XP_015137995.1 – ras-related protein Rab-31 isoform X1 in Gallus gallus

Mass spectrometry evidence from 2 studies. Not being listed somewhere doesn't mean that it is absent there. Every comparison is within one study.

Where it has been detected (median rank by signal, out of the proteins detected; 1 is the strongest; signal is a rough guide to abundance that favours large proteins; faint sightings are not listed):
upper beak epithelium [rank 830 of 1500 (1 study)]
DF-1 cells (Gallus gallus with Infectious bursal disease virus) [rank 1400 of 2900 (1 study)]
DF-1 cells [rank 1700 of 2800 (1 study)]

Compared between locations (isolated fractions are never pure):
Gallus gallus | egg tooth vs upper beak epithelium | 6× lower (n=3)